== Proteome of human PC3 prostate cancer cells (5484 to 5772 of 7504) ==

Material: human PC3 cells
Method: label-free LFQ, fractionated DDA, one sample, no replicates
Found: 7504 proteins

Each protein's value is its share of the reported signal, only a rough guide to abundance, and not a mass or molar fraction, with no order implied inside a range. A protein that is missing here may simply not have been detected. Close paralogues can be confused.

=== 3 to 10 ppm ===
ABT1 (Activator of basal transcription 1) [Q9ULW3]
ADAP1 (Arf-GAP with dual PH domain-containing protein 1) [O75689]
ADARB1 (Double-stranded RNA-specific editase 1) [P78563]
ADD2 (Beta-adducin) [P35612]
AGO1 (Protein argonaute-1) [Q9UL18]
AHCYL2 (Adenosylhomocysteinase 3) [Q96HN2]
AHDC1 (Transcription factor Gibbin) [Q5TGY3]
AHR (Aryl hydrocarbon receptor) [P35869]
AIF1L (Allograft inflammatory factor 1-like) [Q9BQI0]
ALKBH2 (DNA oxidative demethylase ALKBH2) [Q6NS38]
ANKRD39 (Ankyrin repeat domain-containing protein 39) [Q53RE8]
ANKRD46 (Ankyrin repeat domain-containing protein 46) [Q86W74]
ANKRD54 (Ankyrin repeat domain-containing protein 54) [Q6NXT1]
ANTXR1 (Anthrax toxin receptor 1) [Q9H6X2]
ANXA9 (Annexin A9) [O76027]
AP5S1 (AP-5 complex subunit sigma-1) [Q9NUS5]
ARHGAP11A (Rho GTPase-activating protein 11A) [Q6P4F7]
ARHGEF37 (Rho guanine nucleotide exchange factor 37) [A1IGU5]
ARRDC1 (Arrestin domain-containing protein 1) [Q8N5I2]
ASB6 (Ankyrin repeat and SOCS box protein 6) [Q9NWX5]
ASCC1 (Activating signal cointegrator 1 complex subunit 1) [Q8N9N2]
ASRGL1 (Isoaspartyl peptidase/L-asparaginase) [Q7L266]
ATG13 (Autophagy-related protein 13) [O75143]
ATXN3 (Ataxin-3) [P54252]
B8XCX8 (EPC1/ASXL2b fusion protein)
BAZ2A (Bromodomain adjacent to zinc finger domain protein 2A) [Q9UIF9]
BIN3 (Bridging integrator 3) [Q9NQY0]
BORCS7 (BLOC-1-related complex subunit 7) [Q96B45]
BRAF (Serine/threonine-protein kinase B-raf) [P15056]
BUB1 (Mitotic checkpoint serine/threonine-protein kinase BUB1) [O43683]
C14orf119 (Uncharacterized protein C14orf119) [Q9NWQ9]
C5orf24 (UPF0461 protein C5orf24) [Q7Z6I8]
CAMK1D (Calcium/calmodulin-dependent protein kinase type 1D) [Q8IU85]
CASP9 (Caspase-9) [P55211]
CBLL1 (E3 ubiquitin-protein ligase Hakai) [Q75N03]
CCDC91 (Coiled-coil domain-containing protein 91) [Q7Z6B0]
CCNT2 (Cyclin-T2) [O60583]
CD109 (CD109 antigen) [Q6YHK3]
CDC42EP1 (Cdc42 effector protein 1) [Q00587]
CDC42EP2 (Cdc42 effector protein 2) [O14613]
CDCA2 (Cell division cycle-associated protein 2) [Q69YH5]
CDK5RAP2 (CDK5 regulatory subunit-associated protein 2) [Q96SN8]
CDK8 (Cyclin-dependent kinase 8) [P49336]
CDKN2AIPNL (CDKN2AIP N-terminal-like protein) [Q96HQ2]
CEP112 (Centrosomal protein of 112 kDa) [Q8N8E3]
CEP152 (Centrosomal protein of 152 kDa) [O94986]
CEP164 (Centrosomal protein of 164 kDa) [Q9UPV0]
CHCHD1 (Small ribosomal subunit protein mS37) [Q96BP2]
CHST3 (Carbohydrate sulfotransferase 3) [Q7LGC8]
CLK3 (Dual specificity protein kinase CLK3) [P49761]
CLN6 (Ceroid-lipofuscinosis neuronal protein 6) [Q9NWW5]
CLOCK (Circadian locomoter output cycles protein kaput) [O15516]
CNIH1 (Protein cornichon homolog 1) [O95406]
CNOT6L (CCR4-NOT transcription complex subunit 6-like) [Q96LI5]
COX18 (Cytochrome c oxidase assembly protein COX18, mitochondrial) [Q8N8Q8]
CRIPT (Cysteine-rich PDZ-binding protein) [Q9P021]
CRTC2 (CREB-regulated transcription coactivator 2) [Q53ET0]
CTSL (Procathepsin L) [P07711]
CUL7 (Cullin-7) [Q14999]
CYTH2 (Cytohesin-2) [Q99418]
DCAF16 (DDB1- and CUL4-associated factor 16) [Q9NXF7]
DENND3 (DENN domain-containing protein 3) [A2RUS2]
DHX32 (Putative pre-mRNA-splicing factor ATP-dependent RNA helicase DHX32) [Q7L7V1]
DNAAF2 (Protein kintoun) [Q9NVR5]
DUSP11 (RNA/RNP complex-1-interacting phosphatase) [O75319]
DYNC1I1 (Cytoplasmic dynein 1 intermediate chain 1) [O14576]
ENDOG (Endonuclease G, mitochondrial) [Q14249]
ESPN (Espin) [B1AK53]
EVI5 (Ecotropic viral integration site 5 protein homolog) [O60447]
EXOC6 (Exocyst complex component 6) [Q8TAG9]
F8A1 (40-kDa huntingtin-associated protein) [P23610]
FADS3 (Fatty acid desaturase 3) [Q9Y5Q0]
FAM3A (Protein FAM3A) [P98173]
FARP2 (FERM, ARHGEF and pleckstrin domain-containing protein 2) [O94887]
FARS2 (Phenylalanine--tRNA ligase, mitochondrial) [O95363]
FBRS (Probable fibrosin-1) [Q9HAH7]
FBXL6 (F-box/LRR-repeat protein 6) [Q8N531]
FBXO6 (F-box only protein 6) [Q9NRD1]
FCF1 (rRNA-processing protein FCF1 homolog) [Q9Y324]
FEZ2 (Fasciculation and elongation protein zeta-2) [Q9UHY8]
FGFR1OP2 (FGFR1 oncogene partner 2) [Q9NVK5]
FIGNL1 (Fidgetin-like protein 1) [Q6PIW4]
FLVCR1 (Choline/ethanolamine transporter FLVCR1) [Q9Y5Y0]
FLYWCH1 (FLYWCH-type zinc finger-containing protein 1) [Q4VC44]
FRMPD4 (FERM and PDZ domain-containing protein 4) [Q14CM0]
FSAF1 (40S small subunit processome assembly factor 1) [Q8NDD1]
FUCA1 (Tissue alpha-L-fucosidase) [P04066]
GABPB1 (GA-binding protein subunit beta-1) [Q06547]
GDE1 (Glycerophosphodiester phosphodiesterase 1) [Q9NZC3]
GEMIN7 (Gem-associated protein 7) [Q9H840]
GEMIN8 (Gem-associated protein 8) [Q9NWZ8]
GLCE (D-glucuronyl C5-epimerase) [O94923]
GLDC (Glycine dehydrogenase (decarboxylating), mitochondrial) [P23378]
GLIPR2 (Golgi-associated plant pathogenesis-related protein 1) [Q9H4G4]
GMEB2 (Glucocorticoid modulatory element-binding protein 2) [Q9UKD1]
GNG7 (Guanine nucleotide-binding protein G(I)/G(S)/G(O) subunit gamma-7) [O60262]
GORAB (RAB6-interacting golgin) [Q5T7V8]
GPALPP1 (GPALPP motifs-containing protein 1) [Q8IXQ4]
GPAT4 (Glycerol-3-phosphate acyltransferase 4) [Q86UL3]
GPSM1 (G-protein-signaling modulator 1) [Q86YR5]
GTF2I (General transcription factor II-I) [P78347]
HDHD2 (Haloacid dehalogenase-like hydrolase domain-containing protein 2) [Q9H0R4]
HLA-E (HLA class I histocompatibility antigen, alpha chain E) [P13747]
HSPA1L (Heat shock 70 kDa protein 1-like) [P34931]
IFT22 (Intraflagellar transport protein 22 homolog) [Q9H7X7]
INO80 (Chromatin-remodeling ATPase INO80) [Q9ULG1]
INPP5F (Phosphatidylinositide phosphatase SAC2) [Q9Y2H2]
ITGB2 (Integrin beta) [D3DSM0]
ITGB5 (Integrin beta-5) [P18084]
ITPRIP (Inositol 1,4,5-trisphosphate receptor-interacting protein) [Q8IWB1]
JCAD (Junctional cadherin 5-associated protein) [Q9P266]
JMJD4 (2-oxoglutarate and iron-dependent oxygenase JMJD4) [Q9H9V9]
KCNK1 (Potassium channel subfamily K member 1) [O00180]
KCTD15 (BTB/POZ domain-containing protein KCTD15) [Q96SI1]
KCTD2 (BTB/POZ domain-containing protein KCTD2) [Q14681]
KIF13A (Kinesin-like protein KIF13A) [Q9H1H9]
KMT2D (Histone-lysine N-methyltransferase 2D) [O14686]
KRT73 (Keratin, type II cytoskeletal 73) [Q86Y46]
LDLRAP1 (Low density lipoprotein receptor adapter protein 1) [Q5SW96]
LMBRD2 (G-protein coupled receptor-associated protein LMBRD2) [Q68DH5]
LRRC8C (Volume-regulated anion channel subunit LRRC8C) [Q8TDW0]
LRRC8D (Volume-regulated anion channel subunit LRRC8D) [Q7L1W4]
MACO1 (Macoilin) [Q8N5G2]
MANBAL (Protein MANBAL) [Q9NQG1]
MAP3K6 (Mitogen-activated protein kinase kinase kinase 6) [O95382]
MCEE (Methylmalonyl-CoA epimerase, mitochondrial) [Q96PE7]
MED11 (Mediator of RNA polymerase II transcription subunit 11) [Q9P086]
MED19 (Mediator of RNA polymerase II transcription subunit 19) [A0JLT2]
MED20 (Mediator of RNA polymerase II transcription subunit 20) [Q9H944]
MED22 (Mediator of RNA polymerase II transcription subunit 22) [Q15528]
MED4 (Mediator of RNA polymerase II transcription subunit 4) [Q9NPJ6]
MED6 (Mediator of RNA polymerase II transcription subunit 6) [O75586]
MEN1 (Menin) [O00255]
METTL14 (N(6)-adenosine-methyltransferase non-catalytic subunit METTL14) [Q9HCE5]
MIER3 (Mesoderm induction early response protein 3) [Q7Z3K6]
MMADHC (Cobalamin trafficking protein CblD) [Q9H3L0]
MMP24OS (Protein MMP24OS) [A0A0U1RRL7]
MPC2 (Mitochondrial pyruvate carrier 2) [O95563]
MRFAP1 (MORF4 family-associated protein 1) [Q9Y605]
MRGBP (MRG/MORF4L-binding protein) [Q9NV56]
MRPL21 (Large ribosomal subunit protein bL21m) [Q7Z2W9]
MRPL28 (Large ribosomal subunit protein bL28m) [Q13084]
MRPL34 (Large ribosomal subunit protein bL34m) [Q9BQ48]
MRPL54 (Large ribosomal subunit protein mL54) [Q6P161]
MSRB3 (Peptide-methionine (R)-S-oxide reductase) [F5H6G9]
MT2A (Metallothionein-2) [P02795]
MTERF3 (Transcription termination factor 3, mitochondrial) [Q96E29]
MTFR1 (Mitochondrial fission regulator 1) [Q15390]
MTFR1L (Mitochondrial fission regulator 1-like) [Q9H019]
MTMR14 (Phosphatidylinositol-3,5-bisphosphate 3-phosphatase MTMR14) [Q8NCE2]
MTMR2 (Phosphatidylinositol-3,5-bisphosphate 3-phosphatase MTMR2) [Q13614]
MYL9 (Myosin regulatory light polypeptide 9) [P24844]
NABP2 (SOSS complex subunit B1) [Q9BQ15]
NAT1 (Arylamine N-acetyltransferase 1) [P18440]
NBEAL1 (Neurobeachin-like protein 1) [Q6ZS30]
NCK2 (Cytoplasmic protein NCK2) [O43639]
NCOA3 (Nuclear receptor coactivator 3) [Q9Y6Q9]
NFX1 (Transcriptional repressor NF-X1) [Q12986]
NFYB (Nuclear transcription factor Y subunit beta) [P25208]
NSMCE4A (Non-structural maintenance of chromosomes element 4 homolog A) [Q9NXX6]
NSRP1 (Nuclear speckle splicing regulatory protein 1) [Q9H0G5]
OBI1 (ORC ubiquitin ligase 1) [Q5W0B1]
OFD1 (Centriole and centriolar satellite protein OFD1) [O75665]
OMA1 (Metalloendopeptidase OMA1, mitochondrial) [Q96E52]
ORMDL3 (ORM1-like protein 3) [Q8N138]
OSBP2 (Oxysterol-binding protein 2) [Q969R2]
P3H4 (Endoplasmic reticulum protein SC65) [Q92791]
PARP10 (Poly [ADP-ribose] polymerase) [A2RUM0]
PARP2 (Poly [ADP-ribose] polymerase 2) [Q9UGN5]
PARS2 (Probable proline--tRNA ligase, mitochondrial) [Q7L3T8]
PARVB (Beta-parvin) [Q9HBI1]
PDCL (Phosducin-like protein) [Q13371]
PDE6D (Retinal rod rhodopsin-sensitive cGMP 3',5'-cyclic phosphodiesterase subunit delta) [O43924]
PDRG1 (p53 and DNA damage-regulated protein 1) [Q9NUG6]
PEDS1 (Plasmanylethanolamine desaturase 1) [A5PLL7]
PEX3 (Peroxisomal biogenesis factor 3) [P56589]
PHKA2 (Phosphorylase b kinase regulatory subunit alpha, liver isoform) [P46019]
PI4K2B (Phosphatidylinositol 4-kinase type 2-beta) [Q8TCG2]
PIBF1 (Progesterone-induced-blocking factor 1) [Q8WXW3]
PIP4P2 (Type 2 phosphatidylinositol 4,5-bisphosphate 4-phosphatase) [Q8N4L2]
POGK (Pogo transposable element with KRAB domain) [Q9P215]
POGLUT2 (Protein O-glucosyltransferase 2) [Q6UW63]
POLR3E (DNA-directed RNA polymerase III subunit RPC5) [Q9NVU0]
POM121 (Nuclear envelope pore membrane protein POM 121) [Q96HA1]
PPDPF (Pancreatic progenitor cell differentiation and proliferation factor) [Q9H3Y8]
PPP1R13B (Apoptosis-stimulating of p53 protein 1) [Q96KQ4]
PPP1R9A (Neurabin-1) [Q9ULJ8]
PRDM10 (PR domain zinc finger protein 10) [Q9NQV6]
PRKCZ (Protein kinase C zeta type) [Q05513]
PSD3 (PH and SEC7 domain-containing protein 3) [Q9NYI0]
PTPMT1 (Phosphatidylglycerophosphatase and protein-tyrosine phosphatase 1) [Q8WUK0]
PTPN6 (Tyrosine-protein phosphatase non-receptor type 6) [P29350]
PTS (6-pyruvoyl tetrahydrobiopterin synthase) [Q03393]
PXK (PX domain-containing protein kinase-like protein) [Q7Z7A4]
Q8IUI2 (MAZ protein)
R3HCC1 (R3H and coiled-coil domain-containing protein 1) [Q9Y3T6]
R3HDM1 (R3H domain-containing protein 1) [Q15032]
RAB34 (Ras-related protein Rab-34) [Q9BZG1]
RAB4B (Ras-related protein Rab-4B) [P61018]
RAD54L2 (Helicase ARIP4) [Q9Y4B4]
RASAL2 (Ras GTPase-activating protein nGAP) [Q9UJF2]
RASSF7 (Ras association domain-containing protein 7) [Q02833]
RBM7 (RNA-binding protein 7) [J3KPD3]
RBMXL1 (RNA binding motif protein, X-linked-like-1) [Q96E39]
RELN (Reelin) [P78509]
RHBDD2 (Rhomboid domain-containing protein 2) [Q6NTF9]
RND3 (Rho-related GTP-binding protein RhoE) [P61587]
RNF2 (E3 ubiquitin-protein ligase RING2) [Q99496]
RNF7 (RING-box protein 2) [Q9UBF6]
RP9 (Retinitis pigmentosa 9 protein) [Q8TA86]
SDC4 (Syndecan-4) [P31431]
SEC11C (Signal peptidase complex catalytic subunit SEC11C) [Q9BY50]
SEMA4B (Semaphorin-4B) [Q9NPR2]
SENP1 (Sentrin-specific protease 1) [Q9P0U3]
SERPINB7 (Serpin B7) [O75635]
SERPINE1 (Plasminogen activator inhibitor 1) [P05121]
SETBP1 (SET-binding protein) [Q9Y6X0]
SIKE1 (Suppressor of IKBKE 1) [Q9BRV8]
SLC16A2 (Monocarboxylate transporter 8) [P36021]
SLC2A6 (Solute carrier family 2, facilitated glucose transporter member 6) [Q9UGQ3]
SNX30 (Sorting nexin-30) [Q5VWJ9]
SNX33 (Sorting nexin-33) [Q8WV41]
SRFBP1 (Serum response factor-binding protein 1) [Q8NEF9]
SSNA1 (Microtubule nucleation factor SSNA1) [O43805]
STK17A (Serine/threonine-protein kinase 17A) [Q9UEE5]
STX1A (Syntaxin-1A) [Q16623]
TADA3 (Transcriptional adapter 3) [O75528]
TAF8 (Transcription initiation factor TFIID subunit 8) [Q7Z7C8]
TASOR2 (Protein TASOR 2) [Q5VWN6]
TBC1D25 (TBC1 domain family member 25) [Q3MII6]
TBC1D8 (TBC1 domain family member 8) [O95759]
TBX3 (T-box transcription factor TBX3) [O15119]
TCF3 (Transcription factor E2-alpha) [P15923]
THAP12 (52 kDa repressor of the inhibitor of the protein kinase) [O43422]
TIMELESS (Protein timeless homolog) [Q9UNS1]
TLCD3A (TLC domain-containing protein 3A) [Q8TBR7]
TLE5 (TLE family member 5) [Q08117]
TMBIM6 (Bax inhibitor 1) [P55061]
TMED3 (Transmembrane emp24 domain-containing protein 3) [Q9Y3Q3]
TMEM167A (Protein kish-A) [Q8TBQ9]
TMEM237 (Transmembrane protein 237) [Q96Q45]
TMEM259 (Membralin) [Q4ZIN3]
TMSB15A/TMSB15B (Thymosin beta-15A) [P0CG34]
TNFRSF10A (Tumor necrosis factor receptor superfamily member 10A) [O00220]
TNS1 (Tensin-1) [Q9HBL0]
TOM1 (Target of Myb1 membrane trafficking protein) [O60784]
TOMM40L (Mitochondrial import receptor subunit TOM40B) [Q969M1]
TOP3A (DNA topoisomerase 3-alpha) [Q13472]
TOP3B (DNA topoisomerase 3-beta-1) [O95985]
TRAPPC1 (Trafficking protein particle complex subunit 1) [Q9Y5R8]
TRAPPC11 (Trafficking protein particle complex subunit 11) [Q7Z392]
TRAPPC2L (Trafficking protein particle complex subunit 2-like protein) [Q9UL33]
TRAPPC6B (Trafficking protein particle complex subunit 6B) [Q86SZ2]
TRIM21 (E3 ubiquitin-protein ligase TRIM21) [P19474]
TRIM59 (Tripartite motif-containing protein 59) [Q8IWR1]
TSR2 (Pre-rRNA-processing protein TSR2 homolog) [Q969E8]
UBAC1 (Ubiquitin-associated domain-containing protein 1) [Q9BSL1]
UBAC2 (Ubiquitin-associated domain-containing protein 2) [Q8NBM4]
UBE2J2 (Ubiquitin-conjugating enzyme E2 J2) [Q8N2K1]
UMAD1 (UBAP1-MVB12-associated (UMA)-domain containing protein 1) [C9J7I0]
UQCC4 (Ubiquinol-cytochrome c reductase complex assembly factor 4) [Q4G0I0]
URGCP (Up-regulator of cell proliferation) [Q8TCY9]
USP33 (Ubiquitin carboxyl-terminal hydrolase 33) [Q8TEY7]
VAMP2 (Vesicle-associated membrane protein 2) [P63027]
VAMP4 (Vesicle-associated membrane protein 4) [O75379]
VANGL1 (Vang-like protein 1) [Q8TAA9]
VEZT (Vezatin) [Q9HBM0]
VGLL4 (Transcription cofactor vestigial-like protein 4) [Q14135]
VRK3 (Serine/threonine-protein kinase VRK3) [Q8IV63]
WASHC3 (WASH complex subunit 3) [Q9Y3C0]
WDR45 (WD repeat domain phosphoinositide-interacting protein 4) [Q9Y484]
WDR76 (WD repeat-containing protein 76) [Q9H967]
WRAP53 (Telomerase Cajal body protein 1) [Q9BUR4]
WWP2 (NEDD4-like E3 ubiquitin-protein ligase WWP2) [O00308]
XXYLT1 (Xyloside xylosyltransferase 1) [Q8NBI6]
YAE1 (Protein YAE1 homolog) [Q9NRH1]
YIPF1 (Protein YIPF1) [Q9Y548]
YJU2 (Splicing factor YJU2) [Q9BW85]
ZC3H8 (Zinc finger CCCH domain-containing protein 8) [Q8N5P1]
ZC3HAV1L (Zinc finger CCCH-type antiviral protein 1-like) [Q96H79]
ZCCHC17 (Zinc finger CCHC domain-containing protein 17) [Q9NP64]
ZFHX3 (Zinc finger homeobox protein 3) [Q15911]
ZFX (Zinc finger X-chromosomal protein) [P17010]
ZKSCAN1 (Zinc finger protein with KRAB and SCAN domains 1) [P17029]
ZMAT2 (Zinc finger matrin-type protein 2) [Q96NC0]
ZMIZ2 (Zinc finger MIZ domain-containing protein 2) [Q8NF64]
ZNF330 (Zinc finger protein 330) [Q9Y3S2]
ZNF444 (Zinc finger protein 444) [Q8N0Y2]
ZNHIT6 (Box C/D snoRNA protein 1) [Q9NWK9]